BT_2812, Alkyl hydroperoxide reductase C (EC 1.11.1.26) (Peroxiredoxin) (Thioredoxin peroxidase), Bacteroides thetaiotaomicron [Q8A3Z2]

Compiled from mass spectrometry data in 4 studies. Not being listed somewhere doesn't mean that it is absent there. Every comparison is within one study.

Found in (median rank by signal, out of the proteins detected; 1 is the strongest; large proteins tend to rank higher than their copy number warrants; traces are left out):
* cultured cells; #120 of 1900 (4 studies, 9 to 360)
* cultured cells (Bacteroides thetaiotaomicron with Agathobacter rectalis); #130 of 2000 (1 study)

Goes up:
* whole cells of Bacteroides thetaiotaomicron VPI-5482; BT1221 (G6PDH) deletion vs wild type: 11x (n=6)
* whole cells of Bacteroides thetaiotaomicron VPI-5482; rokA (glucokinase) deletion vs wild type: 7.4x (n=5)
* whole cells of Bacteroides thetaiotaomicron VPI-5482; rokA deletion in ppGpp0 background vs ppGpp0 alone: 3.3x (n=6)

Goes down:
* Bacteroides thetaiotaomicron VPI-5482 cultures in minimal medium; egg-white protein vs glucose as sole carbon source: 3.4x (n=3)
* Bacteroides thetaiotaomicron VPI-5482 cultures in minimal medium; mucin vs glucose as sole carbon source: 3.3x (n=3)
* Bacteroides thetaiotaomicron VPI-5482 cultures in minimal medium; soy protein vs glucose as sole carbon source: 3.1x (n=3)
* Bacteroides thetaiotaomicron VPI-5482 cultures in minimal medium; yeast protein vs glucose as sole carbon source: 3x (n=3)
* whole cells of Bacteroides thetaiotaomicron VPI-5482; ppGpp0 in rokA deletion vs rokA deletion alone: 1.7x (n=5)